A0A0K8RFJ9 (40S ribosomal protein S6), Ixodes ricinus

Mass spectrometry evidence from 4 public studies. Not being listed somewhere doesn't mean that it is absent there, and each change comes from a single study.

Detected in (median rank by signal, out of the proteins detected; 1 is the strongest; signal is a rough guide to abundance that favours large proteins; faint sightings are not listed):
- midgut — no. 130 of 820 (3 studies, 92 to 190)
- hemocytes — no. 150 of 220 (1 study)

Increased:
- two days of feeding vs unfed — midgut of Ixodes ricinus nymphs — 3-fold (n=3)
- 1 day of feeding vs unfed — midgut of adult female Ixodes ricinus ticks — 3-fold (n=3)
- 3 days of feeding vs unfed — midgut of adult female Ixodes ricinus ticks — 3.7-fold (n=3)
- 4 days after detachment vs unfed — midgut of adult female Ixodes ricinus ticks — 2.3-fold (n=3)
- 6 days after detachment vs unfed — midgut of adult female Ixodes ricinus ticks — 3.5-fold (n=3)
- 11 days after detachment vs unfed — midgut of adult female Ixodes ricinus ticks — 1.9-fold (n=3)